Title: Vaccinia virus p28, Truncated p28 protein

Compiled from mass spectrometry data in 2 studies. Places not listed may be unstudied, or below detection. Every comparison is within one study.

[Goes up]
- vaccinia virus 4 h vs 18 h mock — human HFFF-TERT fibroblasts — 4.9× (n=3)
- vaccinia virus 6 h vs 18 h mock — human HFFF-TERT fibroblasts — 7.2× (n=3)
- vaccinia virus 8 h vs 18 h mock — human HFFF-TERT fibroblasts — 7.5× (n=3)
- vaccinia virus 12 h vs 18 h mock — human HFFF-TERT fibroblasts — 7.5× (n=3); this study has 3 more such comparisons
- vvDD-IL15 vaccinia virus infection vs mock — human PANC-1 pancreatic carcinoma cells — 5.1× (n=4)

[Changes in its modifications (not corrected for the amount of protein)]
- S168 phosphorylation (P17366): vvDD-IL2 vaccinia virus infection vs mock — human PANC-1 pancreatic carcinoma cells — 3.6× higher (n=4)